BT_3181 (Putative sulfate transporter, permease) in Bacteroides thetaiotaomicron

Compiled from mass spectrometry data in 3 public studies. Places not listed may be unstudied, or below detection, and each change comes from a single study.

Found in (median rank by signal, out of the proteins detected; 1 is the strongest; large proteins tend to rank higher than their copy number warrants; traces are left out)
• cultured cells  #950 of 2100 (2 studies, 800 to 1100)
• cultured cells (Bacteroides thetaiotaomicron with Agathobacter rectalis)  #1300 of 2000 (1 study)

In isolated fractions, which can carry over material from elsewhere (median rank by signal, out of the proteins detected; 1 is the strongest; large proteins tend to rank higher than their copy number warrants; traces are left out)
• cultured cells, membranes  #200 of 3200 (1 study)

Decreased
• whole cells of Bacteroides thetaiotaomicron VPI-5482 | rokA (glucokinase) deletion vs wild type | 3x (n=5)
• whole cells of Bacteroides thetaiotaomicron VPI-5482 | rokA deletion in ppGpp0 background vs ppGpp0 alone | 3x (n=6)